## mrpl-48 – Small ribosomal subunit protein uS10 domain-containing protein, Caenorhabditis elegans [O44159]

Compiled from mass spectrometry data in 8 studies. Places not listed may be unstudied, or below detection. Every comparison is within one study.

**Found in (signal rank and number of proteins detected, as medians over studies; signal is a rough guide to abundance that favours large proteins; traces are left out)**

- gonad	#1200 of 2700 (1 study)
- whole organism	#1900 of 5100 (3 studies, 1600 to 2900)
- whole animal	#2200 of 5000 (3 studies, 1800 to 2500)
- young adult	#2300 of 4900 (1 study)

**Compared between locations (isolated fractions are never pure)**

- gonad vs intestine, in Caenorhabditis elegans: 4.3x higher (n=3)